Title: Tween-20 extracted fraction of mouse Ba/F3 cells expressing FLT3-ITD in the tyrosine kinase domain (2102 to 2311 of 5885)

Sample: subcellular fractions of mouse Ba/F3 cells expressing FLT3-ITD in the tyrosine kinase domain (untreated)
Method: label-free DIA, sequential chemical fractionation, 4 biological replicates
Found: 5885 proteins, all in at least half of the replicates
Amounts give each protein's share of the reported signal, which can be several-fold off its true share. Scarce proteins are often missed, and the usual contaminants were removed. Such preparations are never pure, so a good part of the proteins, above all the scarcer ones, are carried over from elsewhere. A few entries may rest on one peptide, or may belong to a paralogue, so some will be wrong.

gene	protein	amount (ppm)	seen_in	usual_location
Nutf2	Nuclear transport factor 2	37	4/4	cytoplasm and cytosol
Twf2	Twinfilin-2	37	4/4	cytoplasm and cytoskeleton
Fam168a	Protein FAM168A	37	4/4	
Rfc3	Replication factor C subunit 3	37	4/4	nucleus
Spg7	Mitochondrial inner membrane m-AAA protease component paraplegin	37	3/4	mitochondrion
Wasf2	Actin-binding protein WASF2	37	4/4	cytoplasm and cytoskeleton
Iqgap2	Ras GTPase-activating-like protein IQGAP2	37	4/4	
Thg1l	Probable tRNA(His) guanylyltransferase	37	4/4	cytoplasm and mitochondrion
Dnajc6	Auxilin	37	4/4	cytoplasmic vesicle and clathrin-coated vesicle
Rps6ka3	Ribosomal protein S6 kinase alpha-3	36	4/4	nucleus and cytoplasm
Nup98	Nuclear pore complex protein Nup98-Nup96	36	4/4	nucleus and nuclear pore complex
Tbc1d5	TBC1 domain family member 5	36	4/4	endosome membrane and cytoplasmic vesicle
Cdc5l	Cell division cycle 5-like protein	36	4/4	nucleus and cytoplasm
Cpsf4	Cleavage and polyadenylation specificity factor subunit 4	36	3/4	nucleus
Nhlrc3	NHL repeat-containing protein 3	36	4/4	
Mrpl23	Large ribosomal subunit protein uL23m	36	3/4	mitochondrion
Pdia5	Protein disulfide-isomerase A5	36	4/4	endoplasmic reticulum
Hnrnpa3	Heterogeneous nuclear ribonucleoprotein A3	36	2/4	nucleus
Phpt1	14 kDa phosphohistidine phosphatase	36	4/4	cytoplasm
Gdi1	Rab GDP dissociation inhibitor alpha	36	4/4	cytoplasm and Golgi
Edc4	Enhancer of mRNA-decapping protein 4	36	4/4	cytoplasm and p-body
Ube2d2	Ubiquitin-conjugating enzyme E2 D2	36	4/4	
Prrc2a	Protein PRRC2A	36	4/4	cytoplasm and nucleus
Ap3s1	AP-3 complex subunit sigma-1	36	4/4	Golgi and cytoplasmic vesicle membrane
Stx8	Syntaxin-8	36	4/4	membrane
Degs1	Sphingolipid delta(4)-desaturase DES1	36	3/4	mitochondrion and endoplasmic reticulum
Baz1b	Tyrosine-protein kinase BAZ1B	36	3/4	nucleus
Mrps6	Small ribosomal subunit protein bS6m	36	3/4	mitochondrion
Retreg1	Reticulophagy regulator 1	36	4/4	Golgi and endoplasmic reticulum
Lrrc40	Leucine-rich repeat-containing protein 40	36	4/4	
Tsnax	Translin-associated protein X	36	4/4	cytoplasm and perinuclear region
Mmab	Corrinoid adenosyltransferase MMAB	36	3/4	mitochondrion
Pus1	Pseudouridylate synthase 1 homolog	36	4/4	nucleus and cytoplasm
Dnajc7	DnaJ homolog subfamily C member 7	36	4/4	cytoplasm and nucleus
Mrps21	Small ribosomal subunit protein bS21m	36	3/4	mitochondrion
Ncbp3	Nuclear cap-binding protein subunit 3	36	3/4	nucleus and cytoplasm
Sqstm1	Sequestosome-1	36	4/4	cytoplasmic vesicle and autophagosome
Elmo1	Engulfment and cell motility protein 1	36	4/4	cytoplasm and cell membrane
Washc3	WASH complex subunit 3	36	4/4	early endosome
Sfxn1	Sideroflexin-1	36	3/4	mitochondrion
Chd8	Chromodomain-helicase-DNA-binding protein 8	36	3/4	nucleus
Crkl	Crk-like protein	36	4/4	
Lpcat4	Lysophospholipid acyltransferase LPCAT4	36	4/4	endoplasmic reticulum
Uba6	Ubiquitin-like modifier-activating enzyme 6	36	4/4	
Armc10	Armadillo repeat-containing protein 10	35	3/4	endoplasmic reticulum and mitochondrion
Rbx1	E3 ubiquitin-protein ligase RBX1	35	4/4	cytoplasm and nucleus
Nup155	Nuclear pore complex protein Nup155	35	4/4	nucleus and nuclear pore complex
Parn	Poly(A)-specific ribonuclease PARN	35	4/4	nucleus and cytoplasm
Slirp	SRA stem-loop-interacting RNA-binding protein, mitochondrial	35	3/4	mitochondrion and nucleus
Dctn4	Dynactin subunit 4	35	4/4	cytoplasm and cytoskeleton
Prkacb	cAMP-dependent protein kinase catalytic subunit beta	35	4/4	cytoplasm and cell membrane
Susd1		35	4/4	
Trip12	E3 ubiquitin-protein ligase TRIP12	35	4/4	nucleus and nucleoplasm
Rbm5	RNA-binding protein 5	35	3/4	nucleus
Tor1aip1	Torsin-1A-interacting protein 1	35	4/4	nucleus
Arrb2	Beta-arrestin-2	35	4/4	cytoplasm and nucleus
Ado	2-aminoethanethiol dioxygenase	35	4/4	
Prps2	Ribose-phosphate pyrophosphokinase 2	35	4/4	
Tbc1d9b	TBC1 domain family member 9B	35	4/4	membrane
Galnt1	Polypeptide N-acetylgalactosaminyltransferase 1	35	3/4	Golgi and secreted
Dmac2l	ATP synthase subunit s, mitochondrial	35	3/4	mitochondrion
Myo1c	Unconventional myosin-Ic	35	4/4	cytoplasm and nucleus
Slc4a7	Sodium bicarbonate cotransporter 3	35	4/4	basolateral cell membrane and apical cell membrane
Ppp1r8	Nuclear inhibitor of protein phosphatase 1	35	4/4	nucleus
Nars2	Asparaginyl-tRNA synthetase	35	3/4	mitochondrion
Cops3	COP9 signalosome complex subunit 3	35	4/4	cytoplasm and nucleus
Apeh	Acylamino-acid-releasing enzyme	35	4/4	cytoplasm
Nop16	Nucleolar protein 16	35	4/4	nucleus and nucleolus
Kdm4a	Lysine-specific demethylase 4A	35	4/4	nucleus
Xpot	Exportin-T	35	4/4	nucleus and cytoplasm
Serpinf1	Pigment epithelium-derived factor	35	3/4	secreted and melanosome
Scly	Selenocysteine lyase	35	4/4	cytoplasm and cytosol
Pex19	Peroxisomal biogenesis factor 19	35	4/4	cytoplasm and peroxisome
Strn	Striatin	35	4/4	cytoplasm and membrane
Lcp2	Lymphocyte cytosolic protein 2	35	4/4	cytoplasm
Zc3h4	Zinc finger CCCH domain-containing protein 4	35	4/4	chromosome
Rp2	Protein XRP2	35	4/4	cell membrane and cell projection
Nudcd3	NudC domain-containing protein 3	35	4/4	
Agl		35	4/4	
Ntpcr	Cancer-related nucleoside-triphosphatase homolog	35	4/4	
Prpf38a	Pre-mRNA-splicing factor 38A	35	3/4	nucleus
Nup54	Nuclear pore complex protein Nup54	35	4/4	nucleus and nuclear pore complex
Cops6	COP9 signalosome complex subunit 6	35	4/4	cytoplasm and nucleus
Myo9b	Unconventional myosin-IXb	35	4/4	cytoplasm and cell cortex
Slc7a11	Cystine/glutamate transporter	35	3/4	cell membrane and cell projection
Gnpnat1	Glucosamine 6-phosphate N-acetyltransferase	34	4/4	Golgi and endosome membrane
Dcps	m7GpppX diphosphatase	34	4/4	cytoplasm and nucleus
Fkbp15	FK506-binding protein 15	34	4/4	cytoplasm and cell projection
Ptma	Prothymosin alpha	34	4/4	nucleus
Nagpa	N-acetylglucosamine-1-phosphodiester alpha-N-acetylglucosaminidase	34	4/4	Golgi
Acad10	Acyl-CoA dehydrogenase family member 10	34	3/4	
Pnn	Pinin	34	3/4	nucleus and cell junction
Ubl4a	Ubiquitin-like protein 4A	34	4/4	cytoplasm and cytosol
Mars		34	4/4	
Atg3	Ubiquitin-like-conjugating enzyme ATG3	34	4/4	cytoplasm
Ckap5	Cytoskeleton-associated protein 5	34	4/4	cytoplasm and cytoskeleton
Wdr45	WD repeat domain phosphoinositide-interacting protein 4	34	4/4	preautophagosomal structure and cytoplasm
Qsox1	Sulfhydryl oxidase 1	34	4/4	Golgi and secreted
Cluh	Clustered mitochondria protein homolog	34	4/4	cytoplasm and cytoplasmic granule
Dync1i2	Cytoplasmic dynein 1 intermediate chain 2	34	4/4	cytoplasm and cytoskeleton
Ssr3	Translocon-associated protein subunit gamma	34	3/4	endoplasmic reticulum
Slc30a1	Proton-coupled zinc antiporter SLC30A1	34	4/4	cell membrane and basolateral cell membrane
Lrrc57	Leucine-rich repeat-containing protein 57	34	4/4	membrane
Pde3b	cGMP-inhibited 3',5'-cyclic phosphodiesterase 3B	34	3/4	membrane
Srp54	Signal recognition particle subunit SRP54	34	4/4	nucleus and cytoplasm
Tysnd1	Peroxisomal leader peptide-processing protease	34	4/4	peroxisome
Nudt2	Bis(5'-nucleosyl)-tetraphosphatase [asymmetrical]	34	4/4	
Yars		34	4/4	
Ube2v2	Ubiquitin-conjugating enzyme E2 variant 2	34	4/4	
Lsg1	Large subunit GTPase 1 homolog	34	4/4	cytoplasm and endoplasmic reticulum
Nup88	Nuclear pore complex protein Nup88	34	4/4	nucleus and nuclear pore complex
Ankrd13a	Ankyrin repeat domain-containing protein 13A	34	4/4	cell membrane and late endosome
Pwp1	Periodic tryptophan protein 1 homolog	34	4/4	nucleus and nucleolus
Mbd3	Methyl-CpG-binding domain protein 3	34	4/4	nucleus and chromosome
Chordc1	Cysteine and histidine-rich domain-containing protein 1	34	4/4	
Pmm2	Phosphomannomutase 2	34	4/4	cytoplasm
Scai	Protein SCAI	34	3/4	membrane and nucleus
Ptpn9	Tyrosine-protein phosphatase non-receptor type 9	34	4/4	cytoplasm
Polr2b	DNA-directed RNA polymerase II subunit RPB2	34	4/4	nucleus
Alox5ap	Arachidonate 5-lipoxygenase-activating protein	34	3/4	nucleus and endoplasmic reticulum
Dnajc5	DnaJ homolog subfamily C member 5	33	4/4	cytoplasm and cytosol
Dhrs3	Short-chain dehydrogenase/reductase 3	33	4/4	membrane
Pmf1	Polyamine-modulated factor 1	33	4/4	nucleus and chromosome
Inpp5d	Phosphatidylinositol 3,4,5-trisphosphate 5-phosphatase 1	33	4/4	cytoplasm and cell membrane
Ube2a	Ubiquitin-conjugating enzyme E2 A	33	4/4	late endosome and lysosome
Atad1	Outer mitochondrial transmembrane helix translocase	33	4/4	mitochondrion and peroxisome
Nckap1l	Nck-associated protein 1-like	33	4/4	membrane and cytoplasm
Ncapd2	Condensin complex subunit 1	33	4/4	nucleus and cytoplasm
Atp6ap1	V-type proton ATPase subunit S1	33	4/4	endoplasmic reticulum and cytoplasmic vesicle
Tmem161b	Transmembrane protein 161B	33	4/4	cell membrane
Hgsnat	Heparan-alpha-glucosaminide N-acetyltransferase	33	3/4	lysosome
Cwc15	Spliceosome-associated protein CWC15 homolog	33	4/4	nucleus
Ndufaf3	NADH dehydrogenase [ubiquinone] 1 alpha subcomplex assembly factor 3	33	3/4	nucleus and mitochondrion
Mrpl37	Large ribosomal subunit protein mL37	33	3/4	mitochondrion
Nmd3	60S ribosomal export protein NMD3	33	4/4	cytoplasm and nucleus
Pgm2	Phosphopentomutase	33	4/4	cytoplasm and cytosol
Igbp1	Immunoglobulin-binding protein 1	33	4/4	cytoplasm
Arhgap31	Rho GTPase-activating protein 31	33	2/4	cell projection and lamellipodium
Timm8a1	Mitochondrial import inner membrane translocase subunit Tim8 A	33	4/4	mitochondrion
Seh1l	Nucleoporin SEH1	33	4/4	chromosome and centromere
Dok3	Docking protein 3	33	4/4	cytoplasm and cell membrane
Pnpt1	Polyribonucleotide nucleotidyltransferase 1, mitochondrial	33	3/4	cytoplasm and mitochondrion
Sec13	Protein SEC13 homolog	33	4/4	cytoplasmic vesicle and copii-coated vesicle membrane
Gtf2a1	Transcription initiation factor IIA subunit 1	33	4/4	nucleus
Cdk6	Cyclin-dependent kinase 6	33	4/4	cytoplasm and nucleus
Lpcat3	Lysophospholipid acyltransferase 5	33	3/4	endoplasmic reticulum
Thop1	Thimet oligopeptidase	33	4/4	cytoplasm
Pum3	Pumilio homolog 3	32	4/4	nucleus and nucleolus
Vezf1		32	3/4	
Exosc9	Exosome complex component RRP45	32	4/4	cytoplasm and nucleus
Cyfip1	Cytoplasmic FMR1-interacting protein 1	32	4/4	cytoplasm and perinuclear region
Tsta3		32	4/4	
Cryz	Quinone oxidoreductase	32	4/4	cytoplasm
Strbp	Spermatid perinuclear RNA-binding protein	32	4/4	cytoplasm and cytoskeleton
Tsg101	Tumor susceptibility gene 101 protein	32	4/4	cytoplasm and early endosome membrane
Snx7	Sorting nexin-7	32	4/4	early endosome membrane
Padi4	Protein-arginine deiminase type-4	32	3/4	cytoplasm and nucleus
Plcg2	1-phosphatidylinositol 4,5-bisphosphate phosphodiesterase gamma-2	32	4/4	membrane raft
Eif2b1	Translation initiation factor eIF2B subunit alpha	32	4/4	cytoplasm and cytosol
Dnm1l	Dynamin-1-like protein	32	4/4	cytoplasm and cytosol
Pgghg	Protein-glucosylgalactosylhydroxylysine glucosidase	32	4/4	
Eif4g2	Eukaryotic translation initiation factor 4 gamma 2	32	4/4	
Nif3l1	NIF3-like protein 1	32	4/4	cytoplasm and nucleus
Hip1	Huntingtin-interacting protein 1	32	4/4	cytoplasm and nucleus
Nudt16l1	Tudor-interacting repair regulator protein	32	4/4	nucleus
Carm1	Histone-arginine methyltransferase CARM1	32	4/4	nucleus and cytoplasm
Acaca	Acetyl-CoA carboxylase 1	32	4/4	cytoplasm and cytosol
Hnrnph3		32	3/4	
Prcp	Lysosomal Pro-X carboxypeptidase	32	4/4	lysosome
Rcsd1	CapZ-interacting protein	32	4/4	
Stxbp1	Syntaxin-binding protein 1	32	4/4	cytoplasm and cytosol
Caprin1	Caprin-1	32	4/4	cytoplasm and cytoplasmic ribonucleoprotein granule
Chaf1b	Chromatin assembly factor 1 subunit B	32	4/4	nucleus and cytoplasm
Rpe	Ribulose-phosphate 3-epimerase	32	4/4	
Atp6v1c1	V-type proton ATPase subunit C 1	32	4/4	cytoplasmic vesicle and secretory vesicle
Cog2	Conserved oligomeric Golgi complex subunit 2	32	4/4	Golgi
Nmt1	Glycylpeptide N-tetradecanoyltransferase 1	32	4/4	cytoplasm and cytosol
Odr4	Protein odr-4 homolog	32	4/4	membrane
Cwf19l1	CWF19-like protein 1	32	4/4	
Pbdc1	Protein PBDC1	32	4/4	
Dnajb1	DnaJ homolog subfamily B member 1	32	4/4	cytoplasm and nucleus
Ppox	Protoporphyrinogen oxidase	32	3/4	mitochondrion
Tnpo3	Transportin-3	32	4/4	nucleus and cytoplasm
Nusap1	Nucleolar and spindle-associated protein 1	32	4/4	cytoplasm and nucleus
Mrpl41	Large ribosomal subunit protein mL41	32	3/4	mitochondrion
Wdr33	pre-mRNA 3' end processing protein WDR33	32	3/4	nucleus
Rad50	DNA repair protein RAD50	32	4/4	nucleus and chromosome
Paip1	Polyadenylate-binding protein-interacting protein 1	32	4/4	cytoplasm
Ndufs2	NADH dehydrogenase [ubiquinone] iron-sulfur protein 2, mitochondrial	32	3/4	mitochondrion
Morc2a	ATPase MORC2A	32	3/4	nucleus and cytoplasm
Afg3l1	Mitochondrial inner membrane m-AAA protease component AFG3L1	32	3/4	mitochondrion
Pds5a	Sister chromatid cohesion protein PDS5 homolog A	32	4/4	nucleus
Egln1	Egl nine homolog 1	32	4/4	cytoplasm and nucleus
Lsm14a	Protein LSM14 homolog A	32	4/4	cytoplasm and p-body
Phb2	Prohibitin-2	32	3/4	mitochondrion and cytoplasm
Pura	Transcriptional activator protein Pur-alpha	32	4/4	nucleus
Polr1d	DNA-directed RNA polymerases I and III subunit RPAC2	32	4/4	nucleus and nucleolus
Pes1	Pescadillo homolog	32	4/4	nucleus and nucleolus
Pias4	E3 SUMO-protein ligase PIAS4	32	4/4	nucleus and pml body
Nop2	28S rRNA (cytosine-C(5))-methyltransferase	31	4/4	nucleus and nucleolus
Ampd2	AMP deaminase 2	31	4/4	
Asl	Argininosuccinate lyase	31	4/4	
Hp1bp3	Heterochromatin protein 1-binding protein 3	31	4/4	nucleus and chromosome
Stxbp3	Syntaxin-binding protein 3	31	4/4	cytoplasm and cytosol
Golm1	Golgi membrane protein 1	31	3/4	Golgi
St3gal4	CMP-N-acetylneuraminate-beta-galactosamide-alpha-2,3-sialyltransferase 4	31	4/4	Golgi
Ppp2r2a	Serine/threonine-protein phosphatase 2A 55 kDa regulatory subunit B alpha isoform	31	4/4	
Dcxr	L-xylulose reductase	31	3/4	membrane and apical cell membrane
Psmb5	Proteasome subunit beta type-5	31	4/4	cytoplasm and nucleus
Fam162a	Protein FAM162A	31	3/4	mitochondrion